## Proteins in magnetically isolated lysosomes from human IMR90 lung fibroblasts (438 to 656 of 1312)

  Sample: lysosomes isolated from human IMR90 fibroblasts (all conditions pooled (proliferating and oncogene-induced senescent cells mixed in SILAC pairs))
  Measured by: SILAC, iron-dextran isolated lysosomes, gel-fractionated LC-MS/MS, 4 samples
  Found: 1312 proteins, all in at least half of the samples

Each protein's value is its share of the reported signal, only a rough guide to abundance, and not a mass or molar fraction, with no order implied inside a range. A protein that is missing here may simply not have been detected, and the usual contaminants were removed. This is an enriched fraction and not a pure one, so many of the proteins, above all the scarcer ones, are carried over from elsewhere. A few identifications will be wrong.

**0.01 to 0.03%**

| gene | protein name | annotated in |
| --- | --- | --- |
| ACLY | ATP-citrate synthase | cytoplasm and cytosol |
| ACSL4 | Long-chain-fatty-acid--CoA ligase 4 | mitochondrion and peroxisome |
| ACTR2 | Actin-related protein 2 | cytoplasm and cytoskeleton |
| AIFM1 | Apoptosis-inducing factor 1, mitochondrial | mitochondrion and cytoplasm |
| ALDH18A1 | Delta-1-pyrroline-5-carboxylate synthase | mitochondrion |
| ANXA11 | Annexin A11 | cytoplasm and melanosome |
| AP2M1 | AP-2 complex subunit mu | cell membrane and membrane |
| AP3B1 | AP-3 complex subunit beta-1 | cytoplasmic vesicle and clathrin-coated vesicle membrane |
| ARL6IP5 | PRA1 family protein 3 | endoplasmic reticulum and cell membrane |
| ATL3 | Atlastin-3 | endoplasmic reticulum |
| ATP5F1D | ATP synthase F(1) complex subunit delta, mitochondrial | mitochondrion |
| ATP5MG | ATP synthase F(0) complex subunit g, mitochondrial | mitochondrion |
| ATP5PD | ATP synthase peripheral stalk subunit d, mitochondrial | mitochondrion |
| ATP6V1D | V-type proton ATPase subunit D | membrane and cytoplasmic vesicle |
| BCAP31 | B-cell receptor-associated protein 31 | endoplasmic reticulum |
| CAPZA2 | F-actin-capping protein subunit alpha-2 |  |
| CAPZB | F-actin-capping protein subunit beta | cytoplasm and cytoskeleton |
| CAV2 | Caveolin-2 | nucleus and cytoplasm |
| CAVIN3 | Caveolae-associated protein 3 | cytoplasm and membrane |
| CDC42 | Cell division control protein 42 homolog | cell membrane and cytoplasm |
| CDH13 | Cadherin-13 | cell membrane and cytoplasm |
| CERS2 | Ceramide synthase 2 | endoplasmic reticulum |
| CLN5 | Bis(monoacylglycero)phosphate synthase CLN5 | lysosome and membrane |
| COL4A1 | Collagen alpha-1(IV) chain | secreted and extracellular space |
| COPG1 | Coatomer subunit gamma-1 | cytoplasm and Golgi |
| COX4I1 | Cytochrome c oxidase subunit 4 isoform 1, mitochondrial | mitochondrion |
| CSPG4 | Chondroitin sulfate proteoglycan 4 | cell membrane and apical cell membrane |
| CYC1 | Cytochrome c1, heme protein, mitochondrial | mitochondrion |
| CYCS | Cytochrome c | mitochondrion |
| DDX17 | Probable ATP-dependent RNA helicase DDX17 | nucleus and nucleolus |
| DDX39B | Spliceosome RNA helicase DDX39B | nucleus and cytoplasm |
| DECR1 | 2,4-dienoyl-CoA reductase [(3E)-enoyl-CoA-producing], mitochondrial | mitochondrion |
| DHRS7 | Dehydrogenase/reductase SDR family member 7 | endoplasmic reticulum |
| DLD | Dihydrolipoyl dehydrogenase, mitochondrial | mitochondrion and nucleus |
| DNAJA1 | DnaJ homolog subfamily A member 1 | membrane and cytoplasm |
| DNAJB11 | DnaJ homolog subfamily B member 11 | endoplasmic reticulum |
| DNAJC13 | DnaJ homolog subfamily C member 13 | early endosome and early endosome membrane |
| DNM2 | Dynamin-2 | cytoplasm and cytoskeleton |
| DYNC1LI1 | Cytoplasmic dynein 1 light intermediate chain 1 | cytoplasm and chromosome |
| ECHS1 | Enoyl-CoA hydratase, mitochondrial | mitochondrion |
| EIF3A | Eukaryotic translation initiation factor 3 subunit A | cytoplasm |
| EIF3L | Eukaryotic translation initiation factor 3 subunit L | cytoplasm |
| EIF4G1 | Eukaryotic translation initiation factor 4 gamma 1 | cytoplasm and nucleus |
| EIF5A/EIF5AL1 | Eukaryotic translation initiation factor 5A-1 | cytoplasm and nucleus |
| EMC1 | ER membrane protein complex subunit 1 | endoplasmic reticulum |
| EPB41L2 | Band 4.1-like protein 2 | cytoplasm and cytoskeleton |
| EPHA2 | Ephrin type-A receptor 2 | cell membrane and cell projection |
| ERGIC1 | Endoplasmic reticulum-Golgi intermediate compartment protein 1 | endoplasmic reticulum and Golgi |
| ERP29 | Endoplasmic reticulum resident protein 29 | endoplasmic reticulum and melanosome |
| ERP44 | Endoplasmic reticulum resident protein 44 | endoplasmic reticulum |
| ETFB | Electron transfer flavoprotein subunit beta | mitochondrion |
| ETHE1 | Persulfide dioxygenase ETHE1, mitochondrial | cytoplasm and nucleus |
| FBL | rRNA 2'-O-methyltransferase fibrillarin | nucleus and nucleolus |
| FH | Fumarate hydratase, mitochondrial | mitochondrion and cytoplasm |
| FSCN1 | Fascin | cytoplasm and cytosol |
| G3BP1 | Ras GTPase-activating protein-binding protein 1 | cytoplasm and cytosol |
| G6PD | Glucose-6-phosphate 1-dehydrogenase | cytoplasm and cytosol |
| GCN1 | Stalled ribosome sensor GCN1 | cytoplasm |
| GLS | Glutaminase kidney isoform, mitochondrial | mitochondrion and cytoplasm |
| GNA11 | Guanine nucleotide-binding protein subunit alpha-11 | cell membrane and cytoplasm |
| GNAS | Guanine nucleotide-binding protein G(s) subunit alpha isoforms short | cell membrane |
| GSTO1 | Glutathione S-transferase omega-1 | cytoplasm and cytosol |
| H1-5 | Histone H1.5 | nucleus and chromosome |
| HNRNPL | Heterogeneous nuclear ribonucleoprotein L | nucleus and nucleoplasm |
| HNRNPR | Heterogeneous nuclear ribonucleoprotein R | nucleus and microsome |
| HSD17B10 | 3-hydroxyacyl-CoA dehydrogenase type-2 | mitochondrion |
| HSPB1 | Heat shock protein beta-1 | cytoplasm and nucleus |
| IDH3A | Isocitrate dehydrogenase [NAD] subunit alpha, mitochondrial | mitochondrion |
| ILF2 | Interleukin enhancer-binding factor 2 | nucleus and nucleolus |
| IPO5 | Importin-5 | cytoplasm and nucleus |
| ITGA1 | Integrin alpha-1 | membrane |
| ITGA3 | Integrin alpha-3 | cell membrane and cell projection |
| ITGB5 | Integrin beta-5 | cell membrane |
| KDELR2 | ER lumen protein-retaining receptor 2 | endoplasmic reticulum and Golgi |
| KTN1 | Kinectin | endoplasmic reticulum |
| LAMB1 | Laminin subunit beta-1 | secreted and extracellular space |
| LETM1 | Mitochondrial proton/calcium exchanger protein | mitochondrion |
| LGMN | Legumain | lysosome |
| LMNB2 | Lamin-B2 | nucleus |
| LNPEP | Leucyl-cystinyl aminopeptidase | cell membrane and secreted |
| MATR3 | Matrin-3 | nucleus |
| MBOAT7 | Membrane-bound acylglycerophosphatidylinositol O-acyltransferase MBOAT7 | endoplasmic reticulum |
| MGST3 | Glutathione S-transferase 3, mitochondrial | mitochondrion |
| MLEC | Malectin | endoplasmic reticulum |
| MOGS | Mannosyl-oligosaccharide glucosidase | endoplasmic reticulum |
| MRC2 | C-type mannose receptor 2 | membrane |
| MTCH2 | Mitochondrial carrier homolog 2 | mitochondrion |
| MYDGF | Myeloid-derived growth factor | secreted and endoplasmic reticulum |
| MYH14 | Myosin-14 |  |
| MYL12A/MYL12B | Myosin regulatory light chain 12A |  |
| MYO1B | Unconventional myosin-Ib |  |
| NBAS | NBAS subunit of NRZ tethering complex | cytoplasm and endoplasmic reticulum |
| NOMO1/NOMO3/NOMO2 | BOS complex subunit NOMO1 | endoplasmic reticulum |
| NONO | Non-POU domain-containing octamer-binding protein | nucleus and nucleolus |
| NUCB1 | Nucleobindin-1 | Golgi and cytoplasm |
| OAT | Ornithine aminotransferase, mitochondrial | mitochondrion |
| OGDH | 2-oxoglutarate dehydrogenase complex component E1 | mitochondrion and nucleus |
| P3H1 | Prolyl 3-hydroxylase 1 | endoplasmic reticulum and secreted |
| PA2G4 | Proliferation-associated protein 2G4 | cytoplasm and nucleus |
| PARVA | Alpha-parvin | cell junction and focal adhesion |
| PCYT1A/PCYT1B | Choline-phosphate cytidylyltransferase A | cytoplasm and cytosol |
| PDGFRB | Platelet-derived growth factor receptor beta | cell membrane and cytoplasmic vesicle |
| PDLIM7 | PDZ and LIM domain protein 7 | cytoplasm and cytoskeleton |
| PGRMC2 | Membrane-associated progesterone receptor component 2 | membrane and nucleus |
| PITRM1 | Presequence protease, mitochondrial | mitochondrion |
| PLOD2 | Procollagen-lysine,2-oxoglutarate 5-dioxygenase 2 | rough endoplasmic reticulum membrane |
| PLOD3 | Multifunctional procollagen lysine hydroxylase and glycosyltransferase LH3 | rough endoplasmic reticulum and endoplasmic reticulum |
| PRDX2 | Peroxiredoxin-2 | cytoplasm |
| PSMA1 | Proteasome subunit alpha type-1 | cytoplasm and nucleus |
| PSMA5 | Proteasome subunit alpha type-5 | cytoplasm and nucleus |
| PSMA6 | Proteasome subunit alpha type-6 | cytoplasm and nucleus |
| PSMC5 | 26S proteasome regulatory subunit 8 | cytoplasm and nucleus |
| PSMD11 | 26S proteasome non-ATPase regulatory subunit 11 | nucleus and cytoplasm |
| PSMD2 | 26S proteasome non-ATPase regulatory subunit 2 |  |
| PXDN | Peroxidasin homolog | secreted and extracellular space |
| RAB32 | Ras-related protein Rab-32 | mitochondrion and cytoplasmic vesicle |
| RALY | RNA-binding protein Raly | nucleus |
| RAN | GTP-binding nuclear protein Ran | nucleus and cytoplasm |
| RNASET2 | Ribonuclease T2 | secreted and lysosome |
| RPL17 | Large ribosomal subunit protein uL22 | cytoplasm |
| RPL18 | Large ribosomal subunit protein eL18 | cytoplasm and cytosol |
| RPL19 | Large ribosomal subunit protein eL19 | cytoplasm |
| RPL27A | Large ribosomal subunit protein uL15 | cytoplasm |
| RPL28 | Large ribosomal subunit protein eL28 | cytoplasm |
| RPL31 | Large ribosomal subunit protein eL31 | cytoplasm |
| RPL34 | Large ribosomal subunit protein eL34 | cytoplasm and cytosol |
| RPL38 | Large ribosomal subunit protein eL38 | cytoplasm |
| RPS10 | Small ribosomal subunit protein eS10 | cytoplasm and nucleus |
| RPS15A | Small ribosomal subunit protein uS8 | cytoplasm and nucleus |
| RPS18 | Small ribosomal subunit protein uS13 | cytoplasm |
| RPS19 | Small ribosomal subunit protein eS19 | cytoplasm and nucleus |
| RPS23 | Small ribosomal subunit protein uS12 | cytoplasm and cytosol |
| RPS25 | Small ribosomal subunit protein eS25 | cytoplasm |
| RRAS | Ras-related protein R-Ras | cell membrane |
| RTCB | RNA-splicing ligase RtcB homolog | nucleus and cytoplasm |
| S100A8 | Protein S100-A8 | secreted and cytoplasm |
| SAR1A | Small COPII coat GTPase SAR1A | endoplasmic reticulum and Golgi |
| SDHA | Succinate dehydrogenase [ubiquinone] flavoprotein subunit, mitochondrial | mitochondrion |
| SEC61B | Protein transport protein Sec61 subunit beta | endoplasmic reticulum |
| SERINC1 | Serine incorporator 1 | endoplasmic reticulum |
| SET/SETSIP | Protein SET | cytoplasm and cytosol |
| SF3B1 | Splicing factor 3B subunit 1 | nucleus |
| SFXN3 | Sideroflexin-3 | mitochondrion |
| SLC12A4 | Solute carrier family 12 member 4 | cell membrane |
| SLC17A5 | Sialin | basolateral cell membrane and cytoplasmic vesicle |
| SLC25A24 | Mitochondrial adenyl nucleotide antiporter SLC25A24 | mitochondrion |
| SNRPN/SNRPB | Small nuclear ribonucleoprotein-associated protein N | nucleus |
| SQSTM1 | Sequestosome-1 | cytoplasmic vesicle and autophagosome |
| SRPRB | Signal recognition particle receptor subunit beta | endoplasmic reticulum |
| SRSF3 | Serine/arginine-rich splicing factor 3 | nucleus and cytoplasm |
| STOML2 | Stomatin-like protein 2, mitochondrial | cell membrane and mitochondrion |
| SYNCRIP | Heterogeneous nuclear ribonucleoprotein Q | cytoplasm and microsome |
| TAGLN | Transgelin | cytoplasm |
| TAOK1 | Serine/threonine-protein kinase TAO1 | cytoplasm |
| TKT | Transketolase |  |
| TMBIM1 | Protein lifeguard 3 | membrane and lysosome |
| TMED7 | Transmembrane emp24 domain-containing protein 7 | endoplasmic reticulum and Golgi |
| TMED9 | Transmembrane emp24 domain-containing protein 9 | endoplasmic reticulum and Golgi |
| TMEM192 | Transmembrane protein 192 | lysosome and late endosome |
| TMEM33 | Transmembrane protein 33 | endoplasmic reticulum and melanosome |
| TMEM43 | Transmembrane protein 43 | endoplasmic reticulum and nucleus |
| TMX3 | Protein disulfide-isomerase TMX3 | endoplasmic reticulum |
| TOR1AIP1 | Torsin-1A-interacting protein 1 | nucleus |
| TRPV2 | Transient receptor potential cation channel subfamily V member 2 | cell membrane and cytoplasm |
| TUBA1A/TUBA3E | Tubulin alpha-1A chain | cytoplasm and cytoskeleton |
| TXN | Thioredoxin | nucleus and cytoplasm |
| UBA1 | Ubiquitin-like modifier-activating enzyme 1 | cytoplasm and mitochondrion |
| UGGT1 | UDP-glucose:glycoprotein glucosyltransferase 1 | endoplasmic reticulum |
| VAMP3/VAMP2 | Vesicle-associated membrane protein 3 | early endosome membrane and recycling endosome membrane |
| VPS18 | Vacuolar protein sorting-associated protein 18 homolog | late endosome membrane and lysosome |
| VPS41 | Vacuolar protein sorting-associated protein 41 homolog | endosome membrane and late endosome membrane |
| VTI1B | Vesicle transport through interaction with t-SNAREs homolog 1B | early endosome membrane and late endosome membrane |
| YKT6 | Synaptobrevin homolog YKT6 | cytoplasm and cytosol |
| YWHAB | 14-3-3 protein beta/alpha | cytoplasm and melanosome |
| YWHAQ | 14-3-3 protein theta | cytoplasm |

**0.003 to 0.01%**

| gene name | protein | annotated in |
| --- | --- | --- |
| ARL8A | ADP-ribosylation factor-like protein 8A | late endosome membrane and lysosome |
| ARPC1B | Actin-related protein 2/3 complex subunit 1B | cytoplasm and cytoskeleton |
| ARPC3 | Actin-related protein 2/3 complex subunit 3 | cytoplasm and cytoskeleton |
| ATP2B4 | Plasma membrane calcium-transporting ATPase 4 | cell membrane and cell projection |
| BAX | Apoptosis regulator BAX | mitochondrion and cytoplasm |
| CAPN1 | Calpain-1 catalytic subunit | cytoplasm and cell membrane |
| CD9 | CD9 antigen | cell membrane and membrane |
| CNP | 2',3'-cyclic-nucleotide 3'-phosphodiesterase | membrane and melanosome |
| DDX21 | Nucleolar RNA helicase 2 | nucleus and nucleolus |
| DSP | Desmoplakin | cell junction and desmosome |
| EIF2S1 | Eukaryotic translation initiation factor 2 subunit 1 | cytoplasm and stress granule |
| ELAVL1 | ELAV-like protein 1 | cytoplasm and nucleus |
| GUSB | Beta-glucuronidase | lysosome |
| H2BC26/H2BC21/H2BC3/… | Histone H2B type 3-B | nucleus and chromosome |
| ILK | Scaffold protein ILK | cell junction and focal adhesion |
| KHDRBS1 | KH domain-containing, RNA-binding, signal transduction-associated protein 1 | nucleus and cytoplasm |
| KIF5B | Kinesin-1 heavy chain | cytoplasm and cytoskeleton |
| NDUFA10 | NADH dehydrogenase [ubiquinone] 1 alpha subcomplex subunit 10, mitochondrial | mitochondrion |
| NDUFS1 | NADH-ubiquinone oxidoreductase 75 kDa subunit, mitochondrial | mitochondrion |
| NDUFS3 | NADH dehydrogenase [ubiquinone] iron-sulfur protein 3, mitochondrial | mitochondrion |
| PSMA7 | Proteasome subunit alpha type-7 | cytoplasm and nucleus |
| PSMB2 | Proteasome subunit beta type-2 | cytoplasm and nucleus |
| PSMB3 | Proteasome subunit beta type-3 | cytoplasm and nucleus |
| PSMC1 | 26S proteasome regulatory subunit 4 | cytoplasm and nucleus |
| PSMD1 | 26S proteasome non-ATPase regulatory subunit 1 |  |
| PSMD3 | 26S proteasome non-ATPase regulatory subunit 3 |  |
| RAB8A/RAB8B | Ras-related protein Rab-8A | cell membrane and Golgi |
| RPS12 | Small ribosomal subunit protein eS12 | cytoplasm and nucleus |
| RPS17 | Small ribosomal subunit protein eS17 | cytoplasm and nucleus |
| RRAGC/RRAGD | Ras-related GTP-binding protein C | cytoplasm and nucleus |
| RSU1 | Ras suppressor protein 1 |  |
| SFXN1 | Sideroflexin-1 | mitochondrion |
| SPARC | SPARC | secreted and extracellular space |
| SPCS3 | Signal peptidase complex subunit 3 | endoplasmic reticulum |
| SRSF1 | Serine/arginine-rich splicing factor 1 | cytoplasm and nucleus |
| STARD3NL | STARD3 N-terminal-like protein | late endosome membrane |
| STAT1 | Signal transducer and activator of transcription 1-alpha/beta | cytoplasm and nucleus |
| TM9SF3 | Transmembrane 9 superfamily member 3 | membrane |
| TNPO1 | Transportin-1 | cytoplasm and nucleus |
| TPD52L2 | Tumor protein D54 |  |
| TUBB4B | Tubulin beta-4B chain | cytoplasm and cytoskeleton |
| UBE2N | Ubiquitin-conjugating enzyme E2 N | nucleus and cytoplasm |
| YBX1 | Y-box-binding protein 1 | cytoplasm and nucleus |
| YWHAG | 14-3-3 protein gamma | cytoplasm and cytosol |